# Human plasma proteome at typhoid diagnosis versus before challenge with toxin-negative Salmonella Typhi

Adult volunteers in a controlled human infection study swallowed a Salmonella Typhi strain lacking the typhoid toxin genes pltA, pltB and cdtB, so it cannot cause toxin-induced host DNA damage. Plasma taken at typhoid diagnosis, when bacteria were in the blood, is compared with plasma from the same participants before challenge. Abundant plasma proteins were removed by immunoaffinity depletion before label-free LC-MS/MS.

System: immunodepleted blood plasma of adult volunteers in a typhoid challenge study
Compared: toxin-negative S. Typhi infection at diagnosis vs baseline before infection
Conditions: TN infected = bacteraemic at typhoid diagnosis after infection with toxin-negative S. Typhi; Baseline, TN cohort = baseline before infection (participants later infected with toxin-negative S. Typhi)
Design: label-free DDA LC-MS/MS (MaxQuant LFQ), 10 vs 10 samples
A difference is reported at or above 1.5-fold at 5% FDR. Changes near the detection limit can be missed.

Of 387 proteins tested, 9 were higher and 3 lower in “TN infected” than in “Baseline, TN cohort”.

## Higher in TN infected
gene name	name	fold change	replicates agreeing	q
CRP	C-reactive protein	19x	10/10	0.003
LBP	Lipopolysaccharide-binding protein	4.1x	10/10	0.0001
TFRC	Transferrin receptor protein 1	3.7x	10/10	0.01
LRG1	Leucine-rich alpha-2-glycoprotein	3.4x	10/10	0.002
VWF	von Willebrand factor	2.1x	10/10	0.02
B2M	Beta-2-microglobulin	1.9x	10/10	0.006
C9	Complement component C9	1.7x	9/10	0.03
IGFBP4	Insulin-like growth factor-binding protein 4	1.6x	10/10	0.002

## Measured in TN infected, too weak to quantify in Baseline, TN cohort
symbol	description	replicates detected
SAA1	Serum amyloid A-1 protein	9/10

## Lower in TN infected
gene	protein name	fold change	replicates agreeing	q
SERPINA5	Plasma serine protease inhibitor	2x	9/10	0.006
LYVE1	Lymphatic vessel endothelial hyaluronic acid receptor 1	1.6x	10/10	0.02
MMP2	72 kDa type IV collagenase	1.6x	9/10	0.05

The rise is dominated by classic acute-phase and bacterial-recognition proteins: C-reactive protein, LPS-binding protein, LRG1 and serum amyloid A-1, which is not detected before challenge. Von Willebrand factor also increases, consistent with endothelial activation during systemic infection. Among the decreases are plasma serine protease inhibitor (SERPINA5) and the lymphatic endothelial receptor LYVE1.